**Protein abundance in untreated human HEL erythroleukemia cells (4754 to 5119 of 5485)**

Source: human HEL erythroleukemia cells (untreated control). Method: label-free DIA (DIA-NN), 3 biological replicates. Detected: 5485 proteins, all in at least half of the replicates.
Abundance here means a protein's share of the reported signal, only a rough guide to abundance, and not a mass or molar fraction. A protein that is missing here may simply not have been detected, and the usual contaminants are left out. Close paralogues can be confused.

Myeloid-associated differentiation marker (MYADM) [Q96S97]: 15 ppm; Laminin subunit gamma-1 (LAMC1) [P11047]: 15 ppm; Zinc finger protein Aiolos (IKZF3) [Q9UKT9]: 15 ppm; tRNA-uridine aminocarboxypropyltransferase 2 (DTWD2) [Q8NBA8]: 15 ppm; Tapasin-related protein (TAPBPL) [Q9BX59]: 15 ppm; Ribonucleoside-diphosphate reductase subunit M2 B (RRM2B) [Q7LG56]: 15 ppm; SH3 and multiple ankyrin repeat domains protein 3 (SHANK3) [Q9BYB0]: 15 ppm; Golgin subfamily A member 4 (GOLGA4) [Q13439]: 15 ppm; AP2-associated protein kinase 1 (AAK1) [Q2M2I8]: 15 ppm; Alpha-ketoglutarate-dependent dioxygenase alkB homolog 4 (ALKBH4) [Q9NXW9]: 15 ppm; Eukaryotic translation initiation factor 4E transporter (EIF4ENIF1) [Q9NRA8]: 15 ppm; GPI ethanolamine phosphate transferase 2, catalytic subunit (PIGG) [Q5H8A4]: 14 ppm; Mediator of RNA polymerase II transcription subunit 21 (MED21) [Q13503]: 14 ppm; Cap-specific mRNA (nucleoside-2'-O-)-methyltransferase 1 (CMTR1) [Q8N1G2]: 14 ppm; N(6)-adenosine-methyltransferase catalytic subunit METTL3 (METTL3) [Q86U44]: 14 ppm.
Glutaminyl-peptide cyclotransferase-like protein (QPCTL) [Q9NXS2]: 14 ppm; Serine/threonine-protein kinase D1 (PRKD1) [Q15139]: 14 ppm; Phenylalanine--tRNA ligase, mitochondrial (FARS2) [O95363]: 14 ppm; SIN3-HDAC complex-associated factor (SINHCAF) [Q9NP50]: 14 ppm; Semaphorin-4D (SEMA4D) [Q92854]: 14 ppm; Protein MIS12 homolog (MIS12) [Q9H081]: 14 ppm; Zinc finger protein 512B (ZNF512B) [Q96KM6]: 14 ppm; Protein Smaug homolog 2 (SAMD4B) [Q5PRF9]: 14 ppm; Carboxypeptidase D (CPD) [O75976]: 14 ppm; Ubiquitin carboxyl-terminal hydrolase 47 (USP47) [Q96K76]: 14 ppm; Transcription factor JunD (JUND) [P17535]: 14 ppm; Serine/threonine-protein kinase PAK 1 (PAK1) [Q13153]: 14 ppm; Ubiquitin carboxyl-terminal hydrolase 13 (USP13) [Q92995]: 14 ppm; Ubiquitin-conjugating enzyme E2 H (UBE2H) [P62256]: 14 ppm; Nuclear transcription factor Y subunit alpha (NFYA) [P23511]: 14 ppm.
Calpain-7 (CAPN7) [Q9Y6W3]: 14 ppm; Alpha-N-acetylglucosaminidase (NAGLU) [P54802]: 14 ppm; MHC class II regulatory factor RFX1 (RFX1) [P22670]: 14 ppm; NPC intracellular cholesterol transporter 1 (NPC1) [O15118]: 14 ppm; Calcium-binding and coiled-coil domain-containing protein 1 (CALCOCO1) [Q9P1Z2]: 14 ppm; Transmembrane protein 128 (TMEM128) [Q5BJH2]: 14 ppm; Histone-lysine N-methyltransferase 2B (KMT2B) [Q9UMN6]: 14 ppm; Protein lin-37 homolog (LIN37) [Q96GY3]: 14 ppm; Serine/threonine-protein kinase RIO1 (RIOK1) [Q9BRS2]: 14 ppm; Cyclin-dependent kinase 7 (CDK7) [P50613]: 14 ppm; Zinc finger FYVE domain-containing protein 16 (ZFYVE16) [Q7Z3T8]: 14 ppm; RAB7A-interacting MON1-CCZ1 complex subunit 1 (RIMOC1) [A6NDU8]: 14 ppm; Zinc finger protein 609 (ZNF609) [O15014]: 14 ppm; MIF4G domain-containing protein (MIF4GD) [A9UHW6]: 14 ppm; Plasma membrane calcium-transporting ATPase 1 (ATP2B1) [P20020]: 14 ppm.
Multifunctional procollagen lysine hydroxylase and glycosyltransferase LH3 (PLOD3) [O60568]: 14 ppm; Fucose-1-phosphate guanylyltransferase (FPGT) [O14772]: 14 ppm; Transmembrane protein 11, mitochondrial (TMEM11) [P17152]: 14 ppm; Phospholipid-transporting ATPase IF (ATP11B) [Q9Y2G3]: 14 ppm; Phosphatidate cytidylyltransferase 2 (CDS2) [O95674]: 14 ppm; Serine/threonine-protein phosphatase 2A 56 kDa regulatory subunit alpha isoform (PPP2R5A) [Q15172]: 14 ppm; TCF3 fusion partner (TFPT) [P0C1Z6]: 14 ppm; Anaphase-promoting complex subunit 4 (ANAPC4) [Q9UJX5]: 14 ppm; Transmembrane protein 9B (TMEM9B) [Q9NQ34]: 14 ppm; E3 ubiquitin-protein ligase UBR3 (UBR3) [Q6ZT12]: 14 ppm; Cytoplasmic protein NCK2 (NCK2) [O43639]: 14 ppm; Protrudin (ZFYVE27) [Q5T4F4]: 14 ppm; Protein YIPF5 (YIPF5) [Q969M3]: 14 ppm; tRNA-splicing endonuclease subunit Sen2 (TSEN2) [Q8NCE0]: 14 ppm; TRIO and F-actin-binding protein (TRIOBP) [Q9H2D6]: 14 ppm.
Ubiquilin-2 (UBQLN2) [Q9UHD9]: 14 ppm; Choline transporter-like protein 2 (SLC44A2) [Q8IWA5]: 14 ppm; TBC1 domain family member 23 (TBC1D23) [Q9NUY8]: 14 ppm; Glycerophosphodiester phosphodiesterase 1 (GDE1) [Q9NZC3]: 14 ppm; Transmembrane protein with metallophosphoesterase domain (TMPPE) [Q6ZT21]: 14 ppm; Receptor-type tyrosine-protein phosphatase eta (PTPRJ) [Q12913]: 14 ppm; PH and SEC7 domain-containing protein 4 (PSD4) [Q8NDX1]: 14 ppm; Protein FAM25A (FAM25A/FAM25C/FAM25G) [B3EWG3]: 14 ppm; SPRY domain-containing protein 7 (SPRYD7) [Q5W111]: 14 ppm; von Willebrand factor A domain-containing protein 8 (VWA8) [A3KMH1]: 14 ppm; Bromodomain-containing protein 1 (BRD1) [O95696]: 14 ppm; DnaJ homolog subfamily B member 12 (DNAJB12) [Q9NXW2]: 14 ppm; Trafficking protein particle complex subunit 10 (TRAPPC10) [P48553]: 14 ppm; Putative RNA polymerase II subunit B1 CTD phosphatase RPAP2 (RPAP2) [Q8IXW5]: 14 ppm; Abnormal spindle-like microcephaly-associated protein (ASPM) [Q8IZT6]: 14 ppm.
Sorting nexin-8 (SNX8) [Q9Y5X2]: 14 ppm; ATP-binding cassette sub-family D member 1 (ABCD1) [P33897]: 14 ppm; Protein SLFN14 (SLFN14) [P0C7P3]: 14 ppm; Lon protease homolog 2, peroxisomal (LONP2) [Q86WA8]: 14 ppm; Protein IMPACT (IMPACT) [Q9P2X3]: 14 ppm; Nuclear receptor coactivator 2 (NCOA2) [Q15596]: 14 ppm; Ubiquinol-cytochrome c reductase complex assembly factor 2 (UQCC2) [Q9BRT2]: 14 ppm; Arylsulfatase B (ARSB) [P15848]: 14 ppm; Anion exchange protein 2 (SLC4A2) [P04920]: 14 ppm; Zinc finger protein with KRAB and SCAN domains 8 (ZKSCAN8) [Q15776]: 14 ppm; Unconventional myosin-Id (MYO1D) [O94832]: 14 ppm; Mid1-interacting protein 1 (MID1IP1) [Q9NPA3]: 14 ppm; Conserved oligomeric Golgi complex subunit 7 (COG7) [P83436]: 14 ppm; E3 SUMO-protein ligase PIAS1 (PIAS1) [O75925]: 14 ppm; Phosphorylase b kinase regulatory subunit alpha, liver isoform (PHKA2) [P46019]: 14 ppm.
Rho GTPase-activating protein 7 (DLC1) [Q96QB1]: 14 ppm; Unconventional myosin-Ic (MYO1C) [O00159]: 14 ppm; FYVE, RhoGEF and PH domain-containing protein 4 (FGD4) [Q96M96]: 14 ppm; Tetraspanin-31 (TSPAN31) [Q12999]: 14 ppm; Protein Hook homolog 3 (HOOK3) [Q86VS8]: 14 ppm; Fidgetin-like protein 1 (FIGNL1) [Q6PIW4]: 14 ppm; Protein unc-119 homolog B (UNC119B) [A6NIH7]: 14 ppm; Zinc finger ZZ-type and EF-hand domain-containing protein 1 (ZZEF1) [O43149]: 14 ppm; Engulfment and cell motility protein 2 (ELMO2) [Q96JJ3]: 14 ppm; E3 ubiquitin-protein ligase RAD18 (RAD18) [Q9NS91]: 14 ppm; Factor VII-activating protease (HABP2) [Q14520]: 14 ppm; BRCA2-interacting transcriptional repressor EMSY (EMSY) [Q7Z589]: 14 ppm; Terminal uridylyltransferase 7 (TUT7) [Q5VYS8]: 14 ppm; Zinc finger CCHC domain-containing protein 9 (ZCCHC9) [Q8N567]: 14 ppm; Ribosomal oxygenase 1 (RIOX1) [Q9H6W3]: 14 ppm.
Probable helicase senataxin (SETX) [Q7Z333]: 13 ppm; Copine-7 (CPNE7) [Q9UBL6]: 13 ppm; BSD domain-containing protein 1 (BSDC1) [Q9NW68]: 13 ppm; Integrator complex assembly factor BRAT1 (BRAT1) [Q6PJG6]: 13 ppm; F-box/LRR-repeat protein 20 (FBXL20) [Q96IG2]: 13 ppm; Oxysterol-binding protein-related protein 9 (OSBPL9) [Q96SU4]: 13 ppm; 12S rRNA N(4)-cytidine methyltransferase METTL15 (METTL15) [A6NJ78]: 13 ppm; Sphingosine-1-phosphate phosphatase 1 (SGPP1) [Q9BX95]: 13 ppm; Coiled-coil and C2 domain-containing protein 1A (CC2D1A) [Q6P1N0]: 13 ppm; Carnosine N-methyltransferase (CARNMT1) [Q8N4J0]: 13 ppm; Peptidyl-prolyl cis-trans isomerase FKBP7 (FKBP7) [Q9Y680]: 13 ppm; Membrane-bound glycerophospholipid O-acyltransferase 1 (MBOAT1) [Q6ZNC8]: 13 ppm; Golgin subfamily B member 1 (GOLGB1) [Q14789]: 13 ppm; DNA-directed RNA polymerase, mitochondrial (POLRMT) [O00411]: 13 ppm; Disintegrin and metalloproteinase domain-containing protein 17 (ADAM17) [P78536]: 13 ppm.
Serine protease FAM111A (FAM111A) [Q96PZ2]: 13 ppm; Nuclear receptor coactivator 7 (NCOA7) [Q8NI08]: 13 ppm; TAF6-like RNA polymerase II p300/CBP-associated factor-associated factor 65 kDa subunit 6L (TAF6L) [Q9Y6J9]: 13 ppm; NK-tumor recognition protein (NKTR) [P30414]: 13 ppm; Lysine-rich nucleolar protein 1 (KNOP1) [Q1ED39]: 13 ppm; General transcription factor IIH subunit 1 (GTF2H1) [P32780]: 13 ppm; Mitochondrial genome maintenance exonuclease 1 (MGME1) [Q9BQP7]: 13 ppm; E3 ubiquitin-protein ligase Praja-2 (PJA2) [O43164]: 13 ppm; Transcription initiation factor TFIID subunit 8 (TAF8) [Q7Z7C8]: 13 ppm; Tyrosine-protein kinase JAK1 (JAK1) [P23458]: 13 ppm; Tyrosine-protein kinase Tec (TEC) [P42680]: 13 ppm; Centrosomal protein 43 (CEP43) [O95684]: 13 ppm; Ceramide synthase 6 (CERS6) [Q6ZMG9]: 13 ppm; Poliovirus receptor (PVR) [P15151]: 13 ppm; Rho GTPase-activating protein 27 (ARHGAP27) [Q6ZUM4]: 13 ppm.
Spindle assembly abnormal protein 6 homolog (SASS6) [Q6UVJ0]: 13 ppm; Monoacylglycerol lipase ABHD2 (ABHD2) [P08910]: 13 ppm; E3 SUMO-protein ligase CBX4 (CBX4) [O00257]: 13 ppm; Mevalonate kinase (MVK) [Q03426]: 13 ppm; Cell division cycle-associated protein 2 (CDCA2) [Q69YH5]: 13 ppm; Rap guanine nucleotide exchange factor 6 (RAPGEF6) [Q8TEU7]: 13 ppm; Polyisoprenoid diphosphate/phosphate phosphohydrolase PLPP6 (PLPP6) [Q8IY26]: 13 ppm; Huntingtin-interacting protein 1 (HIP1) [O00291]: 13 ppm; UPF0461 protein C5orf24 (C5orf24) [Q7Z6I8]: 13 ppm; Katanin p80 WD40 repeat-containing subunit B1 (KATNB1) [Q9BVA0]: 13 ppm; Collagen alpha-1(XXV) chain (COL25A1) [Q9BXS0]: 13 ppm; Zinc transporter ZIP11 (SLC39A11) [Q8N1S5]: 13 ppm; Exocyst complex component 6 (EXOC6) [Q8TAG9]: 13 ppm; Sodium-coupled neutral amino acid symporter 2 (SLC38A2) [Q96QD8]: 13 ppm; CXXC-type zinc finger protein 1 (CXXC1) [Q9P0U4]: 13 ppm.
Ras association domain-containing protein 2 (RASSF2) [P50749]: 13 ppm; Phosphatidylinositol-3,5-bisphosphate 3-phosphatase MTMR6 (MTMR6) [Q9Y217]: 13 ppm; Ubinuclein-1 (UBN1) [Q9NPG3]: 13 ppm; F-box/SPRY domain-containing protein 1 (FBXO45) [P0C2W1]: 13 ppm; Aprataxin (APTX) [Q7Z2E3]: 13 ppm; GSK3B-interacting protein (GSKIP) [Q9P0R6]: 13 ppm; Serine/threonine-protein kinase PAK 4 (PAK4) [O96013]: 13 ppm; Palladin (PALLD) [Q8WX93]: 13 ppm; Breast cancer type 1 susceptibility protein (BRCA1) [P38398]: 13 ppm; 40-kDa huntingtin-associated protein (F8A1) [P23610]: 13 ppm; Liprin-beta-1 (PPFIBP1) [Q86W92]: 13 ppm; Myristoylated alanine-rich C-kinase substrate (MARCKS) [P29966]: 13 ppm; Dedicator of cytokinesis protein 5 (DOCK5) [Q9H7D0]: 13 ppm; Ribosomal protein S6 kinase alpha-4 (RPS6KA4) [O75676]: 13 ppm; von Willebrand factor (VWF) [P04275]: 13 ppm.
Nuclear factor of activated T-cells, cytoplasmic 4 (NFATC4) [Q14934]: 13 ppm; Fibronectin type III domain-containing protein 3B (FNDC3B) [Q53EP0]: 13 ppm; Paxillin (PXN) [P49023]: 13 ppm; Outer kinetochore KNL1 complex subunit KNL1 (KNL1) [Q8NG31]: 13 ppm; Trafficking protein particle complex subunit 9 (TRAPPC9) [Q96Q05]: 12 ppm; TBC1 domain family member 9B (TBC1D9B) [Q66K14]: 12 ppm; Phospholipid-transporting ATPase IA (ATP8A1) [Q9Y2Q0]: 12 ppm; Mothers against decapentaplegic homolog 5 (SMAD5) [Q99717]: 12 ppm; Methyltransferase HEMK2 (HEMK2) [Q9Y5N5]: 12 ppm; Zinc finger protein 148 (ZNF148) [Q9UQR1]: 12 ppm; Tumor necrosis factor receptor superfamily member 10A (TNFRSF10A) [O00220]: 12 ppm; CD99 antigen (CD99) [P14209]: 12 ppm; Antiviral innate immune response receptor RIG-I (RIGI) [O95786]: 12 ppm; Transcriptional adapter 3 (TADA3) [O75528]: 12 ppm; Chromatin-remodeling ATPase INO80 (INO80) [Q9ULG1]: 12 ppm.
Allograft inflammatory factor 1-like (AIF1L) [Q9BQI0]: 12 ppm; Mitochondrial translation release factor in rescue (MTRFR) [Q9H3J6]: 12 ppm; Tyrosine-protein phosphatase non-receptor type 2 (PTPN2) [P17706]: 12 ppm; Quinone oxidoreductase PIG3 (TP53I3) [Q53FA7]: 12 ppm; Macoilin (MACO1) [Q8N5G2]: 12 ppm; RNA polymerase II elongation factor ELL (ELL) [P55199]: 12 ppm; mRNA (2'-O-methyladenosine-N(6)-)-methyltransferase (PCIF1) [Q9H4Z3]: 12 ppm; Cytoplasmic tRNA 2-thiolation protein 2 (CTU2) [Q2VPK5]: 12 ppm; Lysine-specific demethylase 5A (KDM5A) [P29375]: 12 ppm; E3 ubiquitin-protein ligase (TRIP12) [A0A6Q8PHK0]: 12 ppm; Hypoxia-inducible factor 1-alpha inhibitor (HIF1AN) [Q9NWT6]: 12 ppm; Magnesium transporter NIPA1 (NIPA1) [Q7RTP0]: 12 ppm; Beta-2-syntrophin (SNTB2) [Q13425]: 12 ppm; Splicing factor, suppressor of white-apricot homolog (SFSWAP) [Q12872]: 12 ppm; Probable N-acetyltransferase 14 (NAT14) [Q8WUY8]: 12 ppm.
Epididymis-specific alpha-mannosidase (MAN2B2) [Q9Y2E5]: 12 ppm; Dyslexia-associated protein KIAA0319-like protein (KIAA0319L) [Q8IZA0]: 12 ppm; Calcium-binding and coiled-coil domain-containing protein 2 (CALCOCO2) [Q13137]: 12 ppm; Ultra-long-chain fatty acid omega-hydroxylase (CYP4F22) [Q6NT55]: 12 ppm; Sperm-associated antigen 5 (SPAG5) [Q96R06]: 12 ppm; Vacuolar protein sorting-associated protein 51 homolog (VPS51) [Q9UID3]: 12 ppm; Vacuolar protein sorting-associated protein 72 homolog (VPS72) [Q15906]: 12 ppm; 2-oxoglutarate and iron-dependent oxygenase domain-containing protein 2 (OGFOD2) [Q6N063]: 12 ppm; Occludin (OCLN) [Q16625]: 12 ppm; Tyrosine-protein kinase transmembrane receptor ROR2 (ROR2) [Q01974]: 12 ppm; Putative ATP-dependent RNA helicase DHX57 (DHX57) [Q6P158]: 12 ppm; DNA-directed RNA polymerase II subunit GRINL1A (POLR2M) [P0CAP2]: 12 ppm; Myocyte-specific enhancer factor 2A (MEF2A) [Q02078]: 12 ppm; Phosphatidylinositol 4,5-bisphosphate 3-kinase catalytic subunit alpha isoform (PIK3CA) [P42336]: 12 ppm; Lysine-specific demethylase RSBN1L (RSBN1L) [Q6PCB5]: 12 ppm.
KAT8 regulatory NSL complex subunit 2 (KANSL2) [Q9H9L4]: 12 ppm; Endophilin-A3 (SH3GL3) [Q99963]: 12 ppm; Caspase recruitment domain-containing protein 8 (CARD8) [Q9Y2G2]: 12 ppm; Volume-regulated anion channel subunit LRRC8C (LRRC8C) [Q8TDW0]: 12 ppm; Serine/threonine-protein kinase tousled-like 2 (TLK2) [Q86UE8]: 12 ppm; Trimethylguanosine synthase (TGS1) [Q96RS0]: 12 ppm; Polypeptide N-acetylgalactosaminyltransferase 14 (GALNT14) [Q96FL9]: 12 ppm; Soluble calcium-activated nucleotidase 1 (CANT1) [Q8WVQ1]: 12 ppm; Ras-related protein Rab-2B (RAB2B) [Q8WUD1]: 12 ppm; Inositol 1,4,5-trisphosphate-gated calcium channel ITPR2 (ITPR2) [Q14571]: 12 ppm; Leucine-rich repeat flightless-interacting protein 2 (LRRFIP2) [Q9Y608]: 12 ppm; Syntaxin-binding protein 5 (STXBP5) [Q5T5C0]: 12 ppm; Deoxynucleotidyltransferase terminal-interacting protein 1 (DNTTIP1) [Q9H147]: 12 ppm; Inositol 1,4,5-trisphosphate receptor-interacting protein (ITPRIP) [Q8IWB1]: 12 ppm; mRNA-decapping enzyme 1B (DCP1B) [Q8IZD4]: 12 ppm.
Signal transducer and activator of transcription 2 (STAT2) [P52630]: 12 ppm; Periostin (POSTN) [Q15063]: 12 ppm; Gametogenetin-binding protein 2 (GGNBP2) [Q9H3C7]: 12 ppm; N-alpha-acetyltransferase 38, NatC auxiliary subunit (NAA38) [Q9BRA0]: 12 ppm; Conserved oligomeric Golgi complex subunit 6 (COG6) [Q9Y2V7]: 12 ppm; WD repeat and coiled-coil-containing protein (WDCP) [Q9H6R7]: 12 ppm; Multivesicular body subunit 12A (MVB12A) [Q96EY5]: 11 ppm; Ankyrin repeat domain-containing protein 27 (ANKRD27) [Q96NW4]: 11 ppm; Small kinetochore-associated protein (KNSTRN) [Q9Y448]: 11 ppm; Repressor of RNA polymerase III transcription MAF1 homolog (MAF1) [Q9H063]: 11 ppm; Huntingtin-interacting protein 1-related protein (HIP1R) [O75146]: 11 ppm; Ubiquitin carboxyl-terminal hydrolase 32 (USP32) [Q8NFA0]: 11 ppm; Peroxisomal carnitine O-octanoyltransferase (CROT) [Q9UKG9]: 11 ppm; PHD finger protein 20-like protein 1 (PHF20L1) [A8MW92]: 11 ppm; Condensin-2 complex subunit H2 (NCAPH2) [Q6IBW4]: 11 ppm.
E3 ubiquitin-protein ligase RNF123 (RNF123) [Q5XPI4]: 11 ppm; E3 ubiquitin-protein ligase RNF169 (RNF169) [Q8NCN4]: 11 ppm; Transmembrane protein 163 (TMEM163) [Q8TC26]: 11 ppm; Actin-related protein 5 (ACTR5) [Q9H9F9]: 11 ppm; Pre-mRNA-splicing factor CWC25 homolog (CWC25) [Q9NXE8]: 11 ppm; Uridine-cytidine kinase-like 1 (UCKL1) [Q9NWZ5]: 11 ppm; Syntaxin-10 (STX10) [O60499]: 11 ppm; Protein fem-1 homolog B (FEM1B) [Q9UK73]: 11 ppm; Protein FAM8A1 (FAM8A1) [Q9UBU6]: 11 ppm; Chromodomain-helicase-DNA-binding protein 7 (CHD7) [Q9P2D1]: 11 ppm; Low density lipoprotein receptor adapter protein 1 (LDLRAP1) [Q5SW96]: 11 ppm; Bromodomain-containing protein 7 (BRD7) [Q9NPI1]: 11 ppm; Integrator complex subunit 12 (INTS12) [Q96CB8]: 11 ppm; Low-density lipoprotein receptor (LDLR) [P01130]: 11 ppm; DNA dC->dU-editing enzyme APOBEC-3C (APOBEC3C) [Q9NRW3]: 11 ppm.
Zinc finger protein 281 (ZNF281) [Q9Y2X9]: 11 ppm; Retinoblastoma-like protein 1 (RBL1) [P28749]: 11 ppm; Zinc finger protein 768 (ZNF768) [Q9H5H4]: 11 ppm; WD repeat-containing protein 91 (WDR91) [A4D1P6]: 11 ppm; von Willebrand factor A domain-containing protein 5A (VWA5A) [O00534]: 11 ppm; 2-5A-dependent ribonuclease (RNASEL) [Q05823]: 11 ppm; Transcription initiation factor TFIID subunit 5 (TAF5) [Q15542]: 11 ppm; Polypeptide N-acetylgalactosaminyltransferase 10 (GALNT10) [Q86SR1]: 11 ppm; Protein yippee-like 5 (YPEL5) [P62699]: 11 ppm; Molybdenum cofactor sulfurase (MOCOS) [Q96EN8]: 11 ppm; Integrator complex subunit 2 (INTS2) [Q9H0H0]: 11 ppm; Late secretory pathway protein AVL9 homolog (AVL9) [Q8NBF6]: 11 ppm; Ubiquitin carboxyl-terminal hydrolase 3 (USP3) [Q9Y6I4]: 11 ppm; Ankyrin repeat domain-containing protein 10 (ANKRD10) [Q9NXR5]: 11 ppm; Solute carrier family 35 member E1 (SLC35E1) [Q96K37]: 11 ppm.
3-phosphoinositide-dependent protein kinase 1 (PDPK1/PDPK2P) [O15530]: 11 ppm; Myc target protein 1 (MYCT1) [Q8N699]: 11 ppm; Death domain-containing protein CRADD (CRADD) [P78560]: 11 ppm; Syntaxin-binding protein 1 (STXBP1) [P61764]: 11 ppm; Neurofibromin (NF1) [P21359]: 11 ppm; Laminin subunit beta-1 (LAMB1) [P07942]: 11 ppm; Sarcolemmal membrane-associated protein (SLMAP) [Q14BN4]: 11 ppm; Transmembrane protein 131-like (TMEM131L) [A2VDJ0]: 11 ppm; Sodium/hydrogen exchanger 1 (SLC9A1) [P19634]: 11 ppm; Kinesin-like protein KIF1B (KIF1B) [O60333]: 11 ppm; Trafficking protein particle complex subunit 8 (TRAPPC8) [Q9Y2L5]: 11 ppm; Src-like-adapter 2 (SLA2) [Q9H6Q3]: 11 ppm; Tyrosine-protein kinase ABL2 (ABL2) [P42684]: 11 ppm; Transcription factor AP-4 (TFAP4) [Q01664]: 11 ppm; Protein AF-9 (MLLT3) [P42568]: 11 ppm.
F-box only protein 38 (FBXO38) [Q6PIJ6]: 11 ppm; Diacylglycerol lipase-beta (DAGLB) [Q8NCG7]: 11 ppm; Centromere protein U (CENPU) [Q71F23]: 11 ppm; Ras GTPase-activating protein 1 (RASA1) [P20936]: 11 ppm; Angiomotin-like protein 1 (AMOTL1) [Q8IY63]: 11 ppm; Serine/threonine-protein kinase SMG1 (SMG1) [Q96Q15]: 11 ppm; AP-3 complex subunit mu-2 (AP3M2) [P53677]: 11 ppm; Phosphoprotein associated with glycosphingolipid-enriched microdomains 1 (PAG1) [Q9NWQ8]: 11 ppm; NGFI-A-binding protein 2 (NAB2) [Q15742]: 11 ppm; Mitochondrial glutathione transporter SLC25A40 (SLC25A40) [Q8TBP6]: 11 ppm; Tropomodulin-1 (TMOD1) [P28289]: 11 ppm; Malonyl-CoA-acyl carrier protein transacylase, mitochondrial (MCAT) [Q8IVS2]: 11 ppm; Protein ARK2N (ARK2N) [Q96B23]: 11 ppm; Calmodulin-regulated spectrin-associated protein 1 (CAMSAP1) [Q5T5Y3]: 11 ppm; CDK2-associated and cullin domain-containing protein 1 (CACUL1) [Q86Y37]: 11 ppm.
DNA replication factor Cdt1 (CDT1) [Q9H211]: 11 ppm; CBP80/20-dependent translation initiation factor (CTIF) [O43310]: 11 ppm; Lymphocyte antigen 75 (LY75) [O60449]: 10 ppm; Protein 4.2 (EPB42) [P16452]: 10 ppm; MTOR-associated protein MEAK7 (MEAK7) [Q6P9B6]: 10 ppm; C-type mannose receptor 2 (MRC2) [Q9UBG0]: 10 ppm; Metal cation symporter ZIP8 (SLC39A8) [Q9C0K1]: 10 ppm; Transmembrane protein 164 (TMEM164) [Q5U3C3]: 10 ppm; Small ribosomal subunit protein uS14m (MRPS14) [O60783]: 10 ppm; Palmitoyltransferase ZDHHC5 (ZDHHC5) [Q9C0B5]: 10 ppm; Oxysterol-binding protein-related protein 11 (OSBPL11) [Q9BXB4]: 10 ppm; Dipeptidyl peptidase 8 (DPP8) [Q6V1X1]: 10 ppm; FRAS1-related extracellular matrix protein 1 (FREM1) [Q5H8C1]: 10 ppm; RNA exonuclease 1 homolog (REXO1) [Q8N1G1]: 10 ppm; Endoplasmic reticulum-Golgi intermediate compartment protein 2 (ERGIC2) [Q96RQ1]: 10 ppm.
Protein BANP (BANP) [Q8N9N5]: 10 ppm; RNA-binding region-containing protein 3 (RNPC3) [Q96LT9]: 10 ppm; tRNA selenocysteine 1-associated protein 1 (TRNAU1AP) [Q9NX07]: 10 ppm; C-myc promoter-binding protein (DENND4A) [Q7Z401]: 10 ppm; Protein HEXIM2 (HEXIM2) [Q96MH2]: 10 ppm; Cas scaffolding protein family member 4 (CASS4) [Q9NQ75]: 10 ppm; tRNA-dihydrouridine(20) synthase [NAD(P)+]-like (DUS2) [Q9NX74]: 10 ppm; Nostrin (NOSTRIN) [Q8IVI9]: 10 ppm; Death-associated protein 1 (DAP) [P51397]: 10 ppm; Tudor and KH domain-containing protein (TDRKH) [Q9Y2W6]: 10 ppm; Pseudouridylate synthase RPUSD4, mitochondrial (RPUSD4) [Q96CM3]: 10 ppm; E3 ubiquitin-protein ligase TRIM22 (TRIM22) [Q8IYM9]: 10 ppm; NEDD4-like E3 ubiquitin-protein ligase WWP2 (WWP2) [O00308]: 10 ppm; O-phosphoseryl-tRNA(Sec) selenium transferase (SEPSECS) [Q9HD40]: 10 ppm; Serine/threonine-protein kinase greatwall (MASTL) [Q96GX5]: 10 ppm.
AN1-type zinc finger protein 5 (ZFAND5) [O76080]: 10 ppm; Ras GTPase-activating protein nGAP (RASAL2) [Q9UJF2]: 10 ppm; NAD-dependent protein deacetylase sirtuin-1 (SIRT1) [Q96EB6]: 10 ppm; NEDD4 family-interacting protein 2 (NDFIP2) [Q9NV92]: 10 ppm; Ubiquitin-associated protein 1 (UBAP1) [Q9NZ09]: 10 ppm; POU domain, class 2, transcription factor 1 (POU2F1) [P14859]: 10 ppm; Phosphatase and actin regulator 2 (PHACTR2) [O75167]: 10 ppm; Butyrophilin subfamily 3 member A3 (BTN3A3) [O00478]: 10 ppm; Rab GTPase-activating protein 1-like (RABGAP1L) [Q5R372]: 10 ppm; Ankyrin repeat domain-containing protein 13A (ANKRD13A) [Q8IZ07]: 10 ppm; Attractin (ATRN) [O75882]: 10 ppm; Kalirin (KALRN) [O60229]: 10 ppm; Alpha-(1,6)-fucosyltransferase (FUT8) [Q9BYC5]: 10 ppm; Glucose-fructose oxidoreductase domain-containing protein 1 (GFOD1) [Q9NXC2]: 10 ppm; Maleylacetoacetate isomerase (GSTZ1) [O43708]: 10 ppm.
NEDD4-binding protein 1 (N4BP1) [O75113]: 10 ppm; Ribonuclease T2 (RNASET2) [O00584]: 9.9 ppm; Cytosolic 10-formyltetrahydrofolate dehydrogenase (ALDH1L1) [O75891]: 9.9 ppm; T-cell surface glycoprotein CD4 (CD4) [P01730]: 9.9 ppm; Polypeptide N-acetylgalactosaminyltransferase 1 (GALNT1) [Q10472]: 9.9 ppm; Next to BRCA1 gene 1 protein (NBR1) [Q14596]: 9.9 ppm; Cortactin-binding protein 2 (CTTNBP2) [Q8WZ74]: 9.9 ppm; Protein ENL (MLLT1) [Q03111]: 9.9 ppm; TIMELESS-interacting protein (TIPIN) [Q9BVW5]: 9.8 ppm; Transcription initiation factor TFIID subunit 7 (TAF7) [Q15545]: 9.8 ppm; Tumor necrosis factor receptor superfamily member 6 (FAS) [P25445]: 9.8 ppm; Zinc finger and BTB domain-containing protein 16 (ZBTB16) [Q05516]: 9.8 ppm; Glycerophosphocholine phosphodiesterase GPCPD1 (GPCPD1) [Q9NPB8]: 9.7 ppm; POZ-, AT hook-, and zinc finger-containing protein 1 (PATZ1) [Q9HBE1]: 9.7 ppm; Glucocorticoid modulatory element-binding protein 1 (GMEB1) [Q9Y692]: 9.7 ppm.
U7 snRNA-associated Sm-like protein LSm11 (LSM11) [P83369]: 9.7 ppm; Epidermal growth factor-like protein 7 (EGFL7) [Q9UHF1]: 9.7 ppm; Lysine-specific demethylase 4C (KDM4C) [Q9H3R0]: 9.7 ppm; Protein prune homolog 2 (PRUNE2) [Q8WUY3]: 9.6 ppm; Sharpin (SHARPIN) [Q9H0F6]: 9.6 ppm; Syntaxin-16 (STX16) [O14662]: 9.6 ppm.